# Escherichia coli Uncharacterized protein YahO (yahO)

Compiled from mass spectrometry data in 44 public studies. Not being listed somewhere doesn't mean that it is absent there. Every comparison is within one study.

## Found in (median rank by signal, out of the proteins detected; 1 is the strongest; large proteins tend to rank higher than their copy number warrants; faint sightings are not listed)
* biofilm [rank 62 of 2100 (2 studies, 60 to 63)]
* cultured cells (Escherichia coli with Escherichia phage hildybeyeler) [rank 360 of 2400 (1 study)]
* cultured cells [rank 510 of 1800 (36 studies, middle half 340 to 790)]
* adhered cells [rank 400 of 1000 (1 study)]
* cultured cells (Escherichia coli with Eggerthella lenta) [rank 580 of 1300 (1 study)]
* cultured cells (Escherichia coli with Piromyces finnis) [rank 880 of 1600 (1 study)]
* cultured cells (Escherichia coli with Escherichia virus T7) [rank 1800 of 2700 (1 study)]

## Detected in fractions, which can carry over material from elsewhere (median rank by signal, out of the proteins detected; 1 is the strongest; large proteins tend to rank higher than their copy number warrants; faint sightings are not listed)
* cultured cells, soluble fraction [rank 130 of 2100 (1 study)]
* cultured cells, Tris-soluble fraction [rank 240 of 830 (1 study)]
* cultured cells, insoluble fraction [rank 500 of 2100 (1 study)]
* cultured cells, protein aggregates [rank 540 of 2400 (1 study)]

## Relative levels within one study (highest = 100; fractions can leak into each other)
* fractions of cultured cells: Tris-soluble fraction 100

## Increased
* Escherichia coli K-12 cells; editing-deficient IleRS vs wild-type IleRS, both with clpB deletion and norvaline added: 1.5-fold (n=4)
* Escherichia coli K-12 cells; valine added vs no addition, editing-deficient IleRS: 1.7-fold (n=4)
* Escherichia coli K-12 cells; norvaline added vs no addition, editing-deficient IleRS: 1.7-fold (n=4)
* Escherichia coli K-12 cultures grown in LB; carbon starvation (4 h in M9 salts without carbon) vs exponential growth in LB: 1.7-fold (n=2)
* engineered formatotrophic Escherichia coli K4 strains; K4M* strain vs K4e parental strain: 1.7-fold (n=3)
* Escherichia coli BW25113 cells grown in M9 minimal medium; argR deletion vs wild type, both in glucose plus L-arginine: 1.6-fold (n=3)
* Escherichia coli K-12 MG1655 cells in late stationary phase LB culture; tsp deletion vs wild type: 4.4-fold (n=3)

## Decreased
* biofilms of Escherichia coli variant TMN_2 derived from strain Ec1655 vs biofilms of Escherichia coli strain Ec1655; TMN-selected variant TMN_2 vs parental strain, both water controls: 2.1-fold (n=4)
* Escherichia coli K-12 MG1655 cells grown in MOPS glucose minimal medium; aerobic vs anaerobic growth, wild type: 2.2-fold (n=3)
* Escherichia coli K-12 cells growing in LB; 90 min outgrowth vs stationary phase (0 min): 3-fold (n=2)
* Escherichia coli MG1655 cultures grown to mid-log phase; relA spoT double mutant vs wild type: 3.3-fold (n=3)
* Escherichia coli K-12 MG1655 cells grown in Gutnick minimal medium and nitrogen-starved for 24 h; sdsR deletion vs wild type: 1.3-fold (n=3)
* Escherichia coli K-12 MG1655 cells grown in Gutnick minimal medium and nitrogen-starved for 24 h; hfq deletion vs wild type: 4.9-fold (n=3)
* Escherichia coli K-12 MG1655 cultures; lon E240K suppressor vs rnpA49 parent, both at 30 C: 2.2-fold (n=2)
* Escherichia coli K-12 MG1655 cultures; lon E240K suppressor vs rnpA49 parent, both at 40 C: 1.6-fold (n=2)
* Escherichia coli BW25113 cells grown anaerobically in LB with nitrate; tusA deletion vs wild type: 8.5-fold (n=3)
* Escherichia coli BW25113 cells grown anaerobically in LB with nitrate; mnmA deletion vs wild type: 5-fold (n=3)
* Escherichia coli BW25113 cells grown in M9 minimal medium; glucose plus casamino acids vs glucose only, wild type: 2.8-fold (n=3)
* Escherichia coli BW25113 cells grown in M9 minimal medium; glucose plus casamino acids vs glucose only, argR deletion: 1.9-fold (n=3)
* Escherichia coli cells grown in M9 minimal medium; glucose plus casamino acids vs glucose only, strain LY177: 2.3-fold (n=3)
* Escherichia coli BLR(DE3) cells grown in Luria Bertani broth; stationary phase (22 h) vs exponential phase (3 h): 22-fold (n=5)
* Escherichia coli BW25113 cells grown in Mueller Hinton broth, stationary phase; tolC ybjP double deletion vs wild type, stationary phase: 2.2-fold (n=3)

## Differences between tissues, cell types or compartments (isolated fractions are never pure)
* Escherichia coli K-12 MG1655 cells grown in LB to early stationary phase; Tris/Triton X-100-soluble fraction vs Tris-soluble fraction: quantified only in Tris-soluble (n=3)